**Proteins of a bovine liver membrane preparation after SDS solubilization and KCl precipitation (rows 1–256 of 1025)**

Bovine liver bought from a grocery store was powdered and extracted. Membranes were collected by ultracentrifugation after a basic sodium carbonate wash, which strips loosely attached proteins, and then dissolved in 2% SDS. The SDS was removed by precipitating it as its potassium salt with KCl at pH 8 or pH 12, with or without 8 M urea, before trypsin digestion and bottom-up analysis. This page pools these precipitation conditions to describe what the preparation contains.

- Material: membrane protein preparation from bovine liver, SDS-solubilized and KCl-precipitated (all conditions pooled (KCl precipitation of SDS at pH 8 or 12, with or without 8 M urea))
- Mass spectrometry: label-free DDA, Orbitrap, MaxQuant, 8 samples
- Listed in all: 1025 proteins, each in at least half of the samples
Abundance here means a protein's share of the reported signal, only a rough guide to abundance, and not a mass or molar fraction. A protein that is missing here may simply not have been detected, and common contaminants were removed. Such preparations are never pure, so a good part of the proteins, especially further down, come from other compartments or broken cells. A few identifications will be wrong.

| gene | description | abundance (%) | seen in |
| --- | --- | --- | --- |
| CAT | Catalase | 6.8 | 8/8 |
| CPS1 | carbamoyl-phosphate synthase (ammonia) | 5.3 | 8/8 |
| CYB5A | Cytochrome b5 | 3.9 | 8/8 |
| ACTB/ACTG1 | Actin, cytoplasmic 1 | 2.5 | 8/8 |
| LOC100140261 | UDP-glucuronosyltransferase | 2.4 | 8/8 |
| EPHX1 | Epoxide hydrolase | 2.2 | 8/8 |
| ANXA6 | Annexin A6 | 1.6 | 8/8 |
| ADH1C | alcohol dehydrogenase | 1.6 | 8/8 |
| DHRS7 | Dehydrogenase/reductase (SDR family) member 7 | 1.6 | 8/8 |
| A0A3Q1MDT7 | Histone H4 | 1.4 | 8/8 |
| H3-3A | Histone H3.3 | 1.4 | 8/8 |
| GLUD1 | Glutamate dehydrogenase 1, mitochondrial | 1.4 | 8/8 |
| HSD17B6 | 17-beta-hydroxysteroid dehydrogenase type 6 | 1.3 | 8/8 |
| HSPA5 | Endoplasmic reticulum chaperone BiP | 1.2 | 8/8 |
| FMO3 | Flavin-containing monooxygenase 3 | 1 | 8/8 |
| ALDH1L1 | 10-formyltetrahydrofolate dehydrogenase | 0.9 | 8/8 |
| H2BC18 | Histone H2B type 1 | 0.89 | 8/8 |
| ATP5F1A | ATP synthase subunit alpha | 0.86 | 8/8 |
| HSD17B13 | Hydroxysteroid (17-beta) dehydrogenase 13 | 0.85 | 8/8 |
| MAOB | Amine oxidase [flavin-containing] B | 0.83 | 8/8 |
| PON3 | Paraoxonase | 0.76 | 8/8 |
| ALB | Albumin | 0.75 | 8/8 |
| CYP2C281 | Uncharacterized protein | 0.74 | 8/8 |
| FMO1 | Dimethylaniline monooxygenase | 0.72 | 8/8 |
| CYP2D14 | Cytochrome P450 2D14 | 0.71 | 8/8 |
| ALDH1A1 | Aldehyde dehydrogenase 1A1 | 0.71 | 8/8 |
| HBA | Hemoglobin subunit alpha | 0.7 | 8/8 |
| TUBA1D | Tubulin alpha-1D chain | 0.7 | 8/8 |
| ALDOB | Fructose-bisphosphate aldolase B | 0.69 | 8/8 |
| SULT1A1 | Sulfotransferase 1A1 | 0.69 | 8/8 |
| AHCY | Adenosylhomocysteinase | 0.69 | 8/8 |
| CYP1A1 | Cytochrome P450 1A | 0.67 | 8/8 |
| CYP3A5 | Cytochrome P450 3A | 0.64 | 8/8 |
| HSPB1 | Heat shock protein beta-1 | 0.63 | 8/8 |
| ADH6 | Enoyl reductase (ER) domain-containing protein | 0.62 | 8/8 |
| KRT8 | Keratin, type II cytoskeletal 8 | 0.62 | 8/8 |
| PYGL | Glycogen phosphorylase, liver form | 0.6 | 8/8 |
| MTHFD1 | C-1-tetrahydrofolate synthase, cytoplasmic | 0.57 | 8/8 |
| UGP2 | UTP--glucose-1-phosphate uridylyltransferase | 0.56 | 8/8 |
| LOC113894103 | alcohol dehydrogenase | 0.54 | 8/8 |
| ATP5F1B | ATP synthase F(1) complex catalytic subunit beta, mitochondrial | 0.54 | 8/8 |
| EEF1A1 | Elongation factor 1-alpha 1 | 0.53 | 8/8 |
| MGC152010 | UDP-glucuronosyltransferase | 0.53 | 8/8 |
| ANXA4 | Annexin A4 | 0.52 | 8/8 |
| HBB | Hemoglobin subunit beta | 0.49 | 8/8 |
| CYB5R3 | NADH-cytochrome b5 reductase 3 | 0.48 | 8/8 |
| LOC511498 | Cytochrome P450, family 2, subfamily c | 0.47 | 8/8 |
| CYP2C18 | unspecific monooxygenase | 0.47 | 8/8 |
| CYP2E1 | Cytochrome P450 2E1 | 0.44 | 7/8 |
| CKAP4 | Cytoskeleton associated protein 4 | 0.43 | 8/8 |
| VCP | Transitional endoplasmic reticulum ATPase | 0.43 | 8/8 |
| ALDH2 | Aldehyde dehydrogenase, mitochondrial | 0.42 | 8/8 |
| SHMT1 | Serine hydroxymethyltransferase, cytosolic | 0.42 | 8/8 |
| AGL | Glycogen debranching enzyme | 0.4 | 8/8 |
| HGD | Homogentisate 1,2-dioxygenase | 0.38 | 8/8 |
| LMAN1 | LMAN1 protein | 0.37 | 8/8 |
| ADH5 | Alcohol dehydrogenase 4 (class II), pi polypeptide | 0.36 | 8/8 |
| TMT1B | Thiol methyltransferase 1B | 0.36 | 8/8 |
| P4HB | Protein disulfide-isomerase | 0.35 | 8/8 |
| TUBB4B | Tubulin beta-4B chain | 0.35 | 8/8 |
| GAPDH | Glyceraldehyde-3-phosphate dehydrogenase | 0.34 | 8/8 |
| ACSL5 | Long-chain-fatty-acid--CoA ligase | 0.32 | 8/8 |
| CALM | Calmodulin | 0.31 | 8/8 |
| HADHB | Trifunctional enzyme subunit beta, mitochondrial | 0.31 | 8/8 |
| A0AAA9U1B9 | Serotransferrin | 0.31 | 8/8 |
| UGT1A6 | UDP-glucuronosyltransferase | 0.3 | 7/8 |
| IQGAP2 | IQ motif containing GTPase activating protein 2 | 0.29 | 8/8 |
| HSPD1 | 60 kDa heat shock protein, mitochondrial | 0.29 | 8/8 |
| NNT | NAD(P) transhydrogenase, mitochondrial | 0.29 | 8/8 |
| GSTT3 | glutathione transferase | 0.29 | 8/8 |
| BHMT | Betaine--homocysteine S-methyltransferase 1 | 0.29 | 8/8 |
| FTH1 | Ferritin heavy chain | 0.28 | 8/8 |
| ETFDH | Electron transfer flavoprotein-ubiquinone oxidoreductase, mitochondrial | 0.28 | 8/8 |
| GULO | L-gulonolactone oxidase | 0.27 | 8/8 |
| VDAC1 | Non-selective voltage-gated ion channel VDAC1 | 0.27 | 8/8 |
| MTARC2 | Mitochondrial amidoxime reducing component 2 | 0.27 | 8/8 |
| AOX1 | Aldehyde oxidase 1 | 0.26 | 8/8 |
| ACTC1/ACTA1 | Actin, alpha cardiac muscle 1 | 0.26 | 8/8 |
| PGRMC1 | Membrane-associated progesterone receptor component 1 | 0.26 | 8/8 |
| ATP5PD | ATP synthase peripheral stalk subunit d, mitochondrial | 0.26 | 8/8 |
| POR | NADPH--cytochrome P450 reductase | 0.26 | 8/8 |
| SLC27A5 | long-chain-fatty-acid--CoA ligase | 0.25 | 6/8 |
| DLST | Dihydrolipoyllysine-residue succinyltransferase component of 2-oxoglutarate dehydrogenase complex, mitochondrial | 0.24 | 8/8 |
| ASS1 | Argininosuccinate synthase | 0.24 | 8/8 |
| LOC781988 | UDP-glucuronosyltransferase | 0.24 | 8/8 |
| COX4I1 | Cytochrome c oxidase subunit 4 isoform 1, mitochondrial | 0.23 | 8/8 |
| DPYS | Dihydropyrimidinase | 0.23 | 8/8 |
| UQCRC1 | Cytochrome b-c1 complex subunit 1, mitochondrial | 0.23 | 8/8 |
| RDH16 | Microsomal NAD+-dependent retinol dehydrogenase 4 | 0.23 | 6/8 |
| C3 | Complement C3 | 0.23 | 8/8 |
| APOA1 | Apolipoprotein A-I | 0.22 | 8/8 |
| HSP90AA1 | Heat shock protein HSP 90-alpha | 0.22 | 8/8 |
| A2M | Alpha-2-macroglobulin | 0.22 | 8/8 |
| CYP2A13 | Cytochrome P450 | 0.21 | 6/8 |
| HADHA | enoyl-CoA hydratase | 0.21 | 8/8 |
| MYL6 | EF-hand domain-containing protein | 0.21 | 8/8 |
| KRT18 | Keratin 18 | 0.21 | 8/8 |
| A6QQT4 | Aldehyde dehydrogenase | 0.21 | 8/8 |
| COX5B | Cytochrome c oxidase subunit 5B, mitochondrial | 0.2 | 8/8 |
| FGG | Fibrinogen gamma-B chain | 0.2 | 8/8 |
| EHHADH | Peroxisomal bifunctional enzyme | 0.2 | 8/8 |
| LOC113876353 | 17beta-estradiol 17-dehydrogenase | 0.2 | 6/8 |
| CYP2C19 | CYP2C19 protein | 0.19 | 8/8 |
| ATP1A1 | Sodium/potassium-transporting ATPase subunit alpha-1 | 0.19 | 8/8 |
| FGA | Fibrinogen alpha chain | 0.19 | 8/8 |
| AOC3 | Amine oxidase [copper-containing] 3 | 0.19 | 8/8 |
| ENO1 | Alpha-enolase | 0.19 | 8/8 |
| MYH9 | Myosin-9 | 0.19 | 8/8 |
| MAT1A | S-adenosylmethionine synthase isoform type-1 | 0.18 | 8/8 |
| SULT1E1 | Sulfotransferase 1E1 | 0.18 | 8/8 |
| FBP1 | Fructose-1,6-bisphosphatase 1 | 0.18 | 8/8 |
| CANX | Calnexin | 0.18 | 8/8 |
| DHRS1 | Dehydrogenase/reductase (SDR family) member 1 | 0.18 | 8/8 |
| RPN1 | Dolichyl-diphosphooligosaccharide--protein glycosyltransferase subunit 1 | 0.18 | 8/8 |
| CYP1A2 | Cytochrome P450 1A | 0.18 | 8/8 |
| H1-2/H1-1 | Histone H1.2 | 0.17 | 8/8 |
| A0AAA9TEQ9 | Peroxisomal multifunctional enzyme type 2 | 0.17 | 8/8 |
| PAPSS2 | 3-phosphoadenosine 5-phosphosulfate synthase 2 | 0.17 | 8/8 |
| ENPP1 | Ectonucleotide pyrophosphatase/phosphodiesterase 1 | 0.17 | 8/8 |
| AADAC | Arylacetamide deacetylase | 0.17 | 8/8 |
| TECR | Very-long-chain enoyl-CoA reductase | 0.16 | 8/8 |
| UGDH | UDP-glucose 6-dehydrogenase | 0.16 | 8/8 |
| RGN | Regucalcin | 0.16 | 8/8 |
| GLYAT | Glycine N-acyltransferase | 0.16 | 8/8 |
| HSD11B1 | 11-beta-hydroxysteroid dehydrogenase 1 | 0.16 | 6/8 |
| SCP2 | Sterol carrier protein 2 | 0.16 | 8/8 |
| ES1 | Es1 protein | 0.15 | 8/8 |
| GSTA2 | Glutathione S-transferase A2 | 0.15 | 8/8 |
| PDIA3 | Protein disulfide-isomerase A3 | 0.15 | 8/8 |
| ATP5F1D | ATP synthase F(1) complex subunit delta, mitochondrial | 0.15 | 8/8 |
| CALR | Calreticulin | 0.15 | 8/8 |
| ATP5PF | ATP synthase peripheral stalk subunit F6, mitochondrial | 0.15 | 8/8 |
| SLC25A4 | ADP/ATP translocase 1 | 0.15 | 8/8 |
| ACSL1 | Long-chain-fatty-acid--CoA ligase | 0.15 | 8/8 |
| ERLIN2 | Erlin-2 | 0.15 | 8/8 |
| ALDH6A1 | Methylmalonate-semialdehyde/malonate-semialdehyde dehydrogenase [acylating], mitochondrial | 0.15 | 8/8 |
| PHGDH | D-3-phosphoglycerate dehydrogenase | 0.14 | 8/8 |
| FGB | Fibrinogen beta chain | 0.14 | 8/8 |
| CALU | Calumenin | 0.14 | 8/8 |
| ACAA2 | 3-ketoacyl-CoA thiolase, mitochondrial | 0.14 | 8/8 |
| LOC113889930 | Cytochrome P450 4A25-like | 0.14 | 8/8 |
| FTL | Ferritin light chain | 0.14 | 8/8 |
| GALK1 | Galactokinase | 0.13 | 8/8 |
| RCN1 | Reticulocalbin 1 | 0.13 | 8/8 |
| SOD1 | Superoxide dismutase [Cu-Zn] | 0.13 | 8/8 |
| YWHAE | 14-3-3 protein epsilon | 0.13 | 8/8 |
| CRYAB | Alpha-crystallin B chain | 0.13 | 8/8 |
| TMED10 | Transmembrane emp24 domain-containing protein 10 | 0.13 | 8/8 |
| SLC22A9 | Organic anion transporter 7 | 0.13 | 8/8 |
| UQCRC2 | Cytochrome b-c1 complex subunit 2, mitochondrial | 0.12 | 8/8 |
| ASGR2 | Asialoglycoprotein receptor 2 | 0.12 | 8/8 |
| HSD17B11 | Hydroxysteroid 17-beta dehydrogenase 13 | 0.12 | 8/8 |
| AKR1C4 | Dihydrodiol dehydrogenase 3 | 0.12 | 8/8 |
| LOC524236 | Histone H2A | 0.12 | 6/8 |
| SLC25A13 | EF-hand domain-containing protein | 0.12 | 8/8 |
| AIFM1 | Apoptosis inducing factor mitochondria associated 1 | 0.12 | 8/8 |
| GAMT | Guanidinoacetate N-methyltransferase | 0.12 | 8/8 |
| IMMT | MICOS complex subunit MIC60 | 0.11 | 8/8 |
| PSMA7 | Proteasome subunit alpha type-7 | 0.11 | 8/8 |
| G5E513 | Ig-like domain-containing protein | 0.11 | 8/8 |
| S100A9 | Protein S100-A9 | 0.11 | 8/8 |
| STBD1 | Starch binding domain 1 | 0.11 | 8/8 |
| RTN4 | Reticulon | 0.11 | 8/8 |
| LOC615303 | UDP-glucuronosyltransferase | 0.11 | 6/8 |
| HSP90AB1 | Heat shock protein HSP 90-beta | 0.11 | 8/8 |
| PCYOX1 | Prenylcysteine oxidase 1 | 0.11 | 8/8 |
| FABP1 | Fatty acid-binding protein, liver | 0.11 | 8/8 |
| ALAD | Delta-aminolevulinic acid dehydratase | 0.1 | 8/8 |
| PCCA | Propionyl-CoA carboxylase alpha chain, mitochondrial | 0.1 | 8/8 |
| A0A4W2GEV6 | RNA-directed DNA polymerase | 0.1 | 5/8 |
| PC | Pyruvate carboxylase, mitochondrial | 0.1 | 7/8 |
| SFXN1 | Sideroflexin-1 | 0.1 | 7/8 |
| PHB1 | Prohibitin 1 | 0.098 | 8/8 |
| GSTA1 | Glutathione S-transferase A1 | 0.097 | 8/8 |
| ASGR1 | Asialoglycoprotein receptor 1 | 0.097 | 8/8 |
| MYL12B/MYL9 | Myosin regulatory light chain 12B | 0.097 | 8/8 |
| ALDH9A1 | 4-trimethylaminobutyraldehyde dehydrogenase | 0.094 | 8/8 |
| RPL7 | Large ribosomal subunit protein uL30 | 0.094 | 8/8 |
| DHRS4 | Dehydrogenase/reductase SDR family member 4 | 0.093 | 8/8 |
| RPS8 | Small ribosomal subunit protein eS8 | 0.093 | 8/8 |
| TLN1 | Talin 1 | 0.09 | 8/8 |
| ATP5ME | ATP synthase F(0) complex subunit e, mitochondrial | 0.089 | 8/8 |
| VDAC2 | Non-selective voltage-gated ion channel VDAC2 | 0.088 | 8/8 |
| GPD1 | Glycerol-3-phosphate dehydrogenase [NAD(+)], cytoplasmic | 0.088 | 8/8 |
| DBI | Acyl-CoA-binding protein | 0.088 | 8/8 |
| PTGFRN | Ig-like domain-containing protein | 0.087 | 8/8 |
| PGRMC2 | PGRMC2 protein | 0.087 | 8/8 |
| LRP1 | LDL receptor related protein 1 | 0.086 | 8/8 |
| HSP90B1 | Endoplasmin | 0.085 | 8/8 |
| DLAT | Dihydrolipoyllysine-residue acetyltransferase component of pyruvate dehydrogenase complex | 0.085 | 8/8 |
| RPLP2 | Large ribosomal subunit protein P2 | 0.085 | 8/8 |
| COX5A | Cytochrome c oxidase subunit 5A, mitochondrial | 0.083 | 8/8 |
| COX6A1 | Cytochrome c oxidase subunit 6A1, mitochondrial | 0.083 | 6/8 |
| RPS4 | Small ribosomal subunit protein eS4 | 0.082 | 7/8 |
| TMED9 | Transmembrane emp24 domain-containing protein 9 | 0.082 | 8/8 |
| PSMA6 | Proteasome subunit alpha type-6 | 0.082 | 8/8 |
| BSG | Basigin | 0.082 | 8/8 |
| LAP3 | Cytosol aminopeptidase | 0.082 | 8/8 |
| TPM3 | Tropomyosin 3 | 0.081 | 8/8 |
| TXNDC5 | Eukaryotic translation elongation factor 1 epsilon 1 | 0.081 | 8/8 |
| LOC113889806 | Cytochrome P450 2J2-like | 0.08 | 7/8 |
| HSPA1A/HSPA1B | Heat shock 70 kDa protein 1A | 0.08 | 8/8 |
| CCT8 | T-complex protein 1 subunit theta | 0.078 | 8/8 |
| COX6B1 | Cytochrome c oxidase subunit 6B1 | 0.076 | 8/8 |
| CYP3A74 | Cytochrome P450 3A | 0.075 | 8/8 |
| RPL17 | Large ribosomal subunit protein uL22 | 0.075 | 8/8 |
| DPP4 | Dipeptidyl peptidase 4 | 0.075 | 8/8 |
| BCAP31 | B-cell receptor-associated protein | 0.074 | 8/8 |
| SLC4A1 | Anion exchange protein | 0.074 | 8/8 |
| HSPA8 | Heat shock cognate 71 kDa protein | 0.074 | 8/8 |
| APOC3 | Apolipoprotein C-III | 0.074 | 8/8 |
| TMED7 | TIR domain-containing adapter molecule 2 | 0.074 | 8/8 |
| SLC25A20 | Uncharacterized protein | 0.074 | 8/8 |
| RPL27A | Large ribosomal subunit protein uL15 | 0.073 | 6/8 |
| RPL7A | Large ribosomal subunit protein eL8 | 0.073 | 7/8 |
| CPT1A | Carnitine palmitoyltransferase 1A | 0.073 | 7/8 |
| SPTAN1 | Spectrin alpha, non-erythrocytic 1 | 0.073 | 8/8 |
| ATP5F1C | ATP synthase F(1) complex subunit gamma, mitochondrial | 0.072 | 8/8 |
| ECHS1 | Enoyl-CoA hydratase, mitochondrial | 0.072 | 8/8 |
| PSMA5 | Proteasome subunit alpha type-5 | 0.072 | 8/8 |
| RPS15A | 40S ribosomal protein S15a | 0.071 | 8/8 |
| LOC113890186 | UDP-glucuronosyltransferase | 0.071 | 6/8 |
| RPL6 | Large ribosomal subunit protein eL6 | 0.07 | 8/8 |
| LMAN2 | LMAN2 protein | 0.069 | 8/8 |
| MCCC1 | Methylcrotonoyl-CoA carboxylase 1 | 0.069 | 8/8 |
| PAH | Phenylalanine-4-hydroxylase | 0.068 | 8/8 |
| AKR1C3 | Aldo-keto reductase family 1, member C3 (3-alpha hydroxysteroid dehydrogenase, type II) | 0.067 | 8/8 |
| UQCRFS1 | Cytochrome b-c1 complex subunit Rieske, mitochondrial | 0.066 | 8/8 |
| H2AZ2/H2AZ1 | Histone H2A.V | 0.066 | 8/8 |
| RPS2 | Small ribosomal subunit protein uS5 | 0.066 | 8/8 |
| HSD17B10 | 3-hydroxyacyl-CoA dehydrogenase type-2 | 0.066 | 8/8 |
| LOC113882304 | Glutathione S-transferase | 0.064 | 8/8 |
| PSMB6 | Proteasome subunit beta type-6 | 0.064 | 8/8 |
| TGM2 | Protein-glutamine gamma-glutamyltransferase 2 | 0.063 | 8/8 |
| RPL13 | Large ribosomal subunit protein eL13 | 0.063 | 6/8 |
| UGT2A3 | UDP-glucuronosyltransferase | 0.063 | 8/8 |
| LOC100296421 | UDP-glucuronosyltransferase | 0.062 | 7/8 |
| SDHA | Succinate dehydrogenase [ubiquinone] flavoprotein subunit, mitochondrial | 0.062 | 8/8 |
| FKBP11 | Peptidyl-prolyl cis-trans isomerase FKBP11 | 0.061 | 8/8 |
| ZBTB16 | Nicotinamide N-methyltransferase-like | 0.061 | 8/8 |
| HNRNPA2B1 | Heterogeneous nuclear ribonucleoproteins A2/B1 | 0.06 | 8/8 |
| LOC785762 | NADP-dependent oxidoreductase domain-containing protein | 0.06 | 8/8 |
| EEF2 | Elongation factor 2 | 0.06 | 8/8 |
| DBT | Lipoamide acyltransferase component of branched-chain alpha-keto acid dehydrogenase complex, mitochondrial | 0.059 | 8/8 |
| GNAI1 | Guanine nucleotide-binding protein G(i) subunit alpha-1 | 0.059 | 8/8 |
| SORD | Sorbitol dehydrogenase | 0.059 | 8/8 |
| NDUFA8 | NADH dehydrogenase [ubiquinone] 1 alpha subcomplex subunit 8 | 0.058 | 8/8 |
| ACTN4 | Alpha-actinin-4 | 0.057 | 8/8 |
| A0A4W2BTP2 | Ig-like domain-containing protein | 0.057 | 8/8 |
| DDOST | Dolichyl-diphosphooligosaccharide--protein glycosyltransferase 48 kDa subunit | 0.057 | 8/8 |
| NDUFS1 | NADH-ubiquinone oxidoreductase 75 kDa subunit, mitochondrial | 0.056 | 8/8 |
| RPS25 | Small ribosomal subunit protein eS25 | 0.056 | 8/8 |
| CCT7 | T-complex protein 1 subunit eta | 0.055 | 8/8 |
| NDRG2 | Protein NDRG2 | 0.055 | 8/8 |
| VIM | Vimentin | 0.054 | 8/8 |
| RPS20 | Small ribosomal subunit protein uS10 | 0.054 | 8/8 |

Many of the most abundant proteins are endoplasmic reticulum enzymes of drug and steroid metabolism: cytochrome b5, UDP-glucuronosyltransferases, epoxide hydrolase, flavin-containing monooxygenases and several cytochrome P450s, as expected for a hepatic microsomal membrane fraction. Peroxisomal catalase and the mitochondrial urea-cycle enzyme carbamoyl-phosphate synthase rank at the very top, so other organelles came along. Histones, hemoglobin, albumin and soluble enzymes such as alcohol dehydrogenase and aldolase B show that the preparation is not purely membrane and carries blood from the tissue. The eight replicates are two preparations per precipitation condition from the same liver material, not separate animals.